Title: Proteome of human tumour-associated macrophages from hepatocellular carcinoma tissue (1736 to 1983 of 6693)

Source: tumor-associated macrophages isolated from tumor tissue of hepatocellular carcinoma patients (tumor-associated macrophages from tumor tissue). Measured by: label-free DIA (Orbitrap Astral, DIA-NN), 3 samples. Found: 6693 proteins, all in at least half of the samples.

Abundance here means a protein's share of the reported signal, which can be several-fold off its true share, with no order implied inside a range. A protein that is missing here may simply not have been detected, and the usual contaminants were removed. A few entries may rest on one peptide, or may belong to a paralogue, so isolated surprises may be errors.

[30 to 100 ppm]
* Putative uncharacterized protein FLJ38767 (A8MZ25)
* ATP-binding cassette sub-family E member 1 (ABCE1) [P61221]
* Complex I assembly factor ACAD9, mitochondrial (ACAD9) [Q9H845]
* Acyl-coenzyme A thioesterase 2, mitochondrial (ACOT2) [P49753]
* Low molecular weight phosphotyrosine protein phosphatase (ACP1) [P24666]
* Prostatic acid phosphatase (ACP3) [P15309]
* Long-chain-fatty-acid--CoA ligase 1 (ACSL1) [P33121]
* Long-chain-fatty-acid--CoA ligase 4 (ACSL4) [O60488]
* Alcohol dehydrogenase class-3 (ADH5) [P11766]
* ADP-ribosylhydrolase ARH3 (ADPRS) [Q9NX46]
* AH receptor-interacting protein (AIP) [O00170]
* Delta-1-pyrroline-5-carboxylate synthase (ALDH18A1) [P54886]
* AP-2 complex subunit alpha-1 (AP2A1) [O95782]
* AP-2 complex subunit mu (AP2M1) [Q96CW1]
* MICOS complex subunit MIC27 (APOOL) [Q6UXV4]
* ADP-ribosylation factor 6 (ARF6) [P62330]
* AT-rich interactive domain-containing protein 2 (ARID2) [Q68CP9]
* ADP-ribosylation factor-like protein 6-interacting protein 4 (ARL6IP4) [Q66PJ3]
* Aspartyl/asparaginyl beta-hydroxylase (ASPH) [Q12797]
* V-type proton ATPase 16 kDa proteolipid subunit c (ATP6V0C) [P27449]
* Probable phospholipid-transporting ATPase IM (ATP8B4) [Q8TF62]
* Small ribosomal subunit protein mS38 (AURKAIP1) [Q9NWT8]
* BPTF-associated chromatin complex component 1 (BACC1) [Q8IXM2]
* BAR/IMD domain-containing adapter protein 2 (BAIAP2) [Q9UQB8]
* Brain acid soluble protein 1 (BASP1) [P80723]
* B-cell CLL/lymphoma 7 protein family member B (BCL7B) [Q9BQE9]
* Flavin reductase (NADPH) (BLVRB) [P30043]
* Uncharacterized protein C11orf98 (C11orf98) [E9PRG8]
* Nuclear nucleic acid-binding protein C1D (C1D) [Q13901]
* Calcium/calmodulin-dependent protein kinase type 1 (CAMK1) [Q14012]
* Probable cysteine--tRNA ligase, mitochondrial (CARS2) [Q9HA77]
* E3 ubiquitin-protein ligase CBL (CBL) [P22681]
* CD209 antigen (CD209) [Q9NNX6]
* CD276 antigen (CD276) [Q5ZPR3]
* Platelet glycoprotein 4 (CD36) [P16671]
* Leukocyte surface antigen CD47 (CD47) [Q08722]
* Pre-mRNA-processing factor 17 (CDC40) [O60508]
* CDK5 regulatory subunit-associated protein 3 (CDK5RAP3) [Q96JB5]
* CDKN2A-interacting protein (CDKN2AIP) [Q9NXV6]
* Centrin-2 (CETN2) [P41208]
* DNA helicase (CHD4) [A0A2R8Y521]
* Charged multivesicular body protein 1b (CHMP1B) [Q7LBR1]
* Charged multivesicular body protein 2A (CHMP2A) [M0R1T5]
* Creatine kinase B-type (CKB) [P12277]
* C-type lectin domain family 11 member A (CLEC11A) [Q9Y240]
* Cytochrome c oxidase assembly factor 3 homolog, mitochondrial (COA3) [Q9Y2R0]
* Atypical kinase COQ8A, mitochondrial (COQ8A) [Q8NI60]
* Coronin-1B (CORO1B) [Q9BR76]
* Copine-2 (CPNE2) [Q96FN4]
* Cleavage and polyadenylation specificity factor subunit 2 (CPSF2) [Q9P2I0]
* Tyrosine-protein kinase CSK (CSK) [P41240]
* Cleavage stimulation factor subunit 1 (CSTF1) [Q05048]
* CTP synthase 2 (CTPS2) [Q9NRF8]
* Src substrate cortactin (CTTN) [Q14247]
* Cullin-2 (CUL2) [Q13617]
* Small ribosomal subunit protein mS29 (DAP3) [P51398]
* ATP-dependent RNA helicase DDX3X (DDX3X) [O00571]
* ATP-dependent RNA helicase DDX3Y (DDX3Y) [O15523]
* ATP-dependent RNA helicase DDX42 (DDX42) [Q86XP3]
* D-glutamate cyclase, mitochondrial (DGLUCY) [Q7Z3D6]
* Eukaryotic translation initiation factor 2 subunit 3 (EIF2S3) [P41091]
* Eukaryotic translation initiation factor 3 subunit H (EIF3H) [O15372]
* ER membrane protein complex subunit 2 (EMC2) [Q15006]
* Extended synaptotagmin-1 (ESYT1) [Q9BSJ8]
* Protein EVI2B (EVI2B) [P34910]
* Exosome complex component RRP43 (EXOSC8) [Q96B26]
* Protein FAM3A (FAM3A) [P98173]
* High affinity immunoglobulin epsilon receptor subunit gamma (FCER1G) [P30273]
* Peptidyl-prolyl cis-trans isomerase FKBP9 (FKBP9) [O95302]
* Frataxin, mitochondrial (FXN) [Q16595]
* N-acetylgalactosamine-6-sulfatase (GALNS) [P34059]
* Glycine amidinotransferase, mitochondrial (GATM) [P50440]
* Glutaryl-CoA dehydrogenase, mitochondrial (GCDH) [K7EKT3]
* Stalled ribosome sensor GCN1 (GCN1) [Q92616]
* Glycine cleavage system H protein, mitochondrial (GCSH) [P23434]
* Gamma-glutamylcyclotransferase (GGCT) [O75223]
* Gamma-glutamyl hydrolase (GGH) [Q92820]
* GRB10-interacting GYF protein 2 (GIGYF2) [Q6Y7W6]
* Golgi apparatus protein 1 (GLG1) [Q92896]
* Golgin subfamily B member 1 (GOLGB1) [Q14789]
* Eukaryotic peptide chain release factor GTP-binding subunit ERF3A (GSPT1) [P15170]
* Glutathione synthetase (GSS) [A0A2R8Y2X9]
* GTP-binding protein 4 (GTPBP4) [Q9BZE4]
* Histone H1.10 (H1-10) [Q92522]
* Histone H2B (H2BC15) [U3KQK0]
* GDH/6PGL endoplasmic bifunctional protein (H6PD) [O95479]
* Hepatoma-derived growth factor-related protein 3 (HDGFL3) [Q9Y3E1]
* 3-hydroxyisobutyryl-CoA hydrolase, mitochondrial (HIBCH) [Q6NVY1]
* Hypoxanthine-guanine phosphoribosyltransferase (HPRT1) [P00492]
* HCLS1-binding protein 3 (HS1BP3) [Q53T59]
* Heat shock 70 kDa protein 12A (HSPA12A) [O43301]
* Protein HTATIP2 (HTATIP2) [Q9BUP3]
* Interleukin-27 subunit alpha (IL27) [Q8NEV9]
* Immunity-related GTPase family Q protein (IRGQ) [Q8WZA9]
* Iron-sulfur cluster assembly enzyme ISCU (ISCU) [Q9H1K1]
* Isochorismatase domain-containing protein 1 (ISOC1) [Q96CN7]
* Integrin alpha-X (ITGAX) [P20702]
* Inter-alpha-trypsin inhibitor heavy chain H4 (ITIH4) [Q14624]
* Lysine-specific histone demethylase 1A (KDM1A) [O60341]
* Kinesin family member 1B (KIF1B) [Q4R9M9]
* Importin subunit alpha-3 (KPNA4) [O00629]
* Protein KRI1 homolog (KRI1) [Q8N9T8]
* Keratin, type I cytoskeletal 19 (KRT19) [P08727]
* Kinectin (KTN1) [Q86UP2]
* Kynureninase (KYNU) [Q16719]
* LEM domain-containing protein 2 (LEMD2) [Q8NC56]
* Galectin-3 (LGALS3) [P17931]
* Complex III assembly factor LYRM7 (LYRM7) [Q5U5X0]
* Enoyl-[acyl-carrier-protein] reductase, mitochondrial (MECR) [Q9BV79]
* Mitochondrial fission factor (MFF) [A0A9H3ZVE5]
* Macrophage metalloelastase (MMP12) [P39900]
* Matrix metalloproteinase-15 (MMP15) [P51511]
* Mannosyl-oligosaccharide glucosidase (MOGS) [Q13724]
* M-phase phosphoprotein 6 (MPHOSPH6) [Q99547]
* Large ribosomal subunit protein bL17m (MRPL17) [Q9NRX2]
* Large ribosomal subunit protein bL20m (MRPL20) [Q9BYC9]
* Large ribosomal subunit protein bL21m (MRPL21) [Q7Z2W9]
* Large ribosomal subunit protein mL37 (MRPL37) [Q9BZE1]
* Large ribosomal subunit protein uL4m (MRPL4) [Q9BYD3]
* Large ribosomal subunit protein mL53 (MRPL53) [Q96EL3]
* Small ribosomal subunit protein mS25 (MRPS25) [P82663]
* ATP synthase F(0) complex subunit a (MT-ATP6) [P00846]
* Myoferlin (MYOF) [Q9NZM1]
* NAD kinase 2, mitochondrial (NADK2) [Q4G0N4]
* Beta-soluble NSF attachment protein (NAPB) [Q9H115]
* Gamma-soluble NSF attachment protein (NAPG) [Q99747]
* Protein NDRG3 (NDRG3) [Q9UGV2]
* NADH dehydrogenase [ubiquinone] 1 alpha subcomplex assembly factor 4 (NDUFAF4) [Q9P032]
* NADH dehydrogenase [ubiquinone] 1 beta subcomplex subunit 3 (NDUFB3) [O43676]
* NADH dehydrogenase [ubiquinone] 1 subunit C2 (NDUFC2) [O95298]
* NADH dehydrogenase [ubiquinone] flavoprotein 3, mitochondrial (NDUFV3) [P56181]
* Deaminated glutathione amidase (NIT1) [Q86X76]
* N-myc-interactor (NMI) [Q13287]
* Nucleolar protein 11 (NOL11) [Q9H8H0]
* Nucleolar protein 12 (NOL12) [Q9UGY1]
* NAD(P)H dehydrogenase [quinone] 1 (NQO1) [P15559]
* Nucleoporin Nup37 (NUP37) [Q8NFH4]
* Dynamin-like GTPase OPA1, mitochondrial (OPA1) [O60313]
* Prolyl 4-hydroxylase subunit alpha-2 (P4HA2) [O15460]
* Bifunctional phosphoribosylaminoimidazole carboxylase/phosphoribosylaminoimidazole succinocarboxamide synthetase (PAICS) [P22234]
* Poly(A)-specific ribonuclease PARN (PARN) [A0A8V8TMN8]
* Gamma-parvin (PARVG) [Q9HBI0]
* Protein PAXX (PAXX) [Q9BUH6]
* Protein PBDC1 (PBDC1) [Q9BVG4]
* Pterin-4-alpha-carbinolamine dehydratase 2 (PCBD2) [Q9H0N5]
* Propionyl-CoA carboxylase beta chain, mitochondrial (PCCB) [E7EX59]
* Pericentriolar material 1 protein (PCM1) [Q15154]
* Proliferating cell nuclear antigen (PCNA) [P12004]
* 28 kDa heat- and acid-stable phosphoprotein (PDAP1) [Q13442]
* Pyruvate dehydrogenase E1 component subunit alpha, testis-specific form, mitochondrial (PDHA2) [P29803]
* Pyruvate dehydrogenase phosphatase regulatory subunit, mitochondrial (PDPR) [Q8NCN5]
* Xaa-Pro dipeptidase (PEPD) [P12955]
* Prefoldin subunit 6 (PFDN6) [O15212]
* Membrane-associated progesterone receptor component 1 (PGRMC1) [O00264]
* 5-phosphohydroxy-L-lysine phospho-lyase (PHYKPL) [H7BYK2]
* Phosphatidylinositol-binding clathrin assembly protein (PICALM) [Q13492]
* GDP-fucose protein O-fucosyltransferase 1 (POFUT1) [Q9H488]
* DNA-directed RNA polymerase I subunit RPA34 (POLR1G) [O15446]
* DNA-directed RNA polymerases I, II, and III subunit RPABC3 (POLR2H) [P52434]
* DNA-directed RNA polymerase II subunit RPB11-a (POLR2J) [P52435]
* protein-serine/threonine phosphatase (PPP1CC) [F8W1A0]
* Nuclear inhibitor of protein phosphatase 1 (PPP1R8) [Q12972]
* Guanine nucleotide-exchange factor SEC12 (PREB) [Q9HCU5]
* cAMP-dependent protein kinase type II-alpha regulatory subunit (PRKAR2A) [P13861]
* Protein arginine N-methyltransferase 5 (PRMT5) [O14744]
* U4/U6 small nuclear ribonucleoprotein Prp4 (PRPF4) [O43172]
* Ribose-phosphate pyrophosphokinase 2 (PRPS2) [P11908]
* Protein PRRC2B (PRRC2B) [Q5JSZ5]
* Proteasome subunit beta type-10 (PSMB10) [P40306]
* 26S proteasome non-ATPase regulatory subunit 1 (PSMD1) [Q99460]
* 26S proteasome non-ATPase regulatory subunit 13 (PSMD13) [Q9UNM6]
* Prostaglandin E synthase 2 (PTGES2) [Q9H7Z7]
* Receptor-type tyrosine-protein phosphatase epsilon (PTPRE) [P23469]
* Dihydropteridine reductase (QDPR) [P09417]
* Nicotinate-nucleotide pyrophosphorylase [carboxylating] (QPRT) [Q15274]
* Sulfhydryl oxidase 1 (QSOX1) [O00391]
* Ras-related protein Rab-8A (RAB8A) [P61006]
* RB binding protein 7, chromatin remodeling factor (RBBP7) [Q5JP01]
* RNA-binding protein 15 (RBM15) [Q96T37]
* RNA-binding protein 28 (RBM28) [Q9NW13]
* RNA-binding protein 33 (RBM33) [Q96EV2]
* RNA-binding protein 4 (RBM4) [Q9BWF3]
* RNA-binding motif protein, X-linked-like-3 (RBMXL3) [Q8N7X1]
* Radixin (RDX) [P35241]
* Rho-related GTP-binding protein RhoC (RHOC) [P08134]
* Replication protein A 14 kDa subunit (RPA3) [P35244]
* Ribulose-phosphate 3-epimerase (RPE) [Q96AT9]
* Ribosomal protein uL16-like (RPL10L) [Q96L21]
* Large ribosomal subunit protein eL28 (RPL28) [H0YKD8]
* Small ribosomal subunit protein eS4, Y isoform 1 (RPS4Y1) [P22090]
* Ras-related protein R-Ras (RRAS) [P10301]
* Ribosomal RNA-processing protein 7 homolog A (RRP7A) [Q9Y3A4]
* Remodeling and spacing factor 1 (RSF1) [Q96T23]
* Probable ribosome biogenesis protein RLP24 (RSL24D1) [Q9UHA3]
* Reticulon-1 (RTN1) [Q16799]
* Ryanodine receptor 3 (RYR3) [Q15413]
* Serine--tRNA ligase, mitochondrial (SARS2) [Q9NP81]
* Splicing factor, arginine/serine-rich 19 (SCAF1) [Q9H7N4]
* Protein SCAF11 (SCAF11) [Q99590]
* SR-related and CTD-associated factor 4 (SCAF4) [O95104]
* Stearoyl-CoA desaturase (SCD) [O00767]
* SEC23-interacting protein (SEC23IP) [Q9Y6Y8]
* Protein transport protein Sec61 subunit alpha isoform 1 (SEC61A1) [P61619]
* Septin-2 (SEPTIN2) [Q15019]
* Septin-7 (SEPTIN7) [Q16181]
* Plasma protease C1 inhibitor (SERPING1) [P05155]
* Small glutamine-rich tetratricopeptide repeat-containing protein alpha (SGTA) [O43765]
* SH3 domain-binding protein 1 (SH3BP1) [Q9Y3L3]
* Endophilin-B1 (SH3GLB1) [Q9Y371]
* SH3 domain-containing kinase-binding protein 1 (SH3KBP1) [Q96B97]
* Serine hydroxymethyltransferase, cytosolic (SHMT1) [P34896]
* Homeobox protein SIX5 (SIX5) [Q8N196]
* Monocarboxylate transporter 4 (SLC16A3) [O15427]
* Anion exchange protein (SLC4A7) [E9PFN4]
* Survival of motor neuron-related-splicing factor 30 (SMNDC1) [O75940]
* Beta-1-syntrophin (SNTB1) [Q13884]
* Sorting nexin-2 (SNX2) [O60749]
* C-Jun-amino-terminal kinase-interacting protein 4 (SPAG9) [O60271]
* Signal peptidase complex subunit 1 (SPCS1) [A0A5F9YFS9]
* Sequestosome-1 (SQSTM1) [Q13501]
* Serine/threonine-protein kinase 3 (STK3) [Q13188]
* Surfeit locus protein 6 (SURF6) [O75683]
* Telomeric repeat-binding factor 2-interacting protein 1 (TERF2IP) [Q9NYB0]
* THO complex subunit 1 (THOC1) [Q96FV9]
* Mitochondrial import inner membrane translocase subunit Tim10 B (TIMM10B) [Q9Y5J6]
* Porimin (TMEM123) [Q8N131]
* Putative divalent cation/proton antiporter TMEM165 (TMEM165) [Q9HC07]
* Transmembrane protein 43 (TMEM43) [Q9BTV4]
* Tropomodulin-3 (TMOD3) [Q9NYL9]
* Toll interacting protein (TOLLIP) [E7EN89]
* Target of Myb1 membrane trafficking protein (TOM1) [O60784]
* Targeting protein for Xklp2 (TPX2) [Q9ULW0]
* Thyrotropin-releasing hormone-degrading ectoenzyme (TRHDE) [Q9UKU6]
* TP53-regulated inhibitor of apoptosis 1 (TRIAP1) [O43715]
* Thioredoxin reductase 1, cytoplasmic (TXNRD1) [Q16881]
* Ubiquitin associated protein 2 like (UBAP2L) [A0AA34QVE6]
* Ubiquitin-conjugating enzyme E2 G2 (UBE2G2) [P60604]
* NEDD8-conjugating enzyme Ubc12 (UBE2M) [P61081]
* UBX domain-containing protein 1 (UBXN1) [Q04323]
* Ubiquitin carboxyl-terminal hydrolase (UCHL5) [Q5LJA9]
* Cytochrome b-c1 complex subunit 8 (UQCRQ) [O14949]
* Vacuolar protein sorting-associated protein 4B (VPS4B) [O75351]
* Actin-binding protein WASF2 (WASF2) [Q9Y6W5]
* WW domain-binding protein 11 (WBP11) [Q9Y2W2]
* pre-mRNA 3' end processing protein WDR33 (WDR33) [Q9C0J8]
* DNA repair protein XRCC1 (XRCC1) [P18887]
* YTH domain-containing family protein (YTHDC1) [J3QR07]
* E3 ubiquitin-protein ligase ZFP91 (ZFP91) [Q96JP5]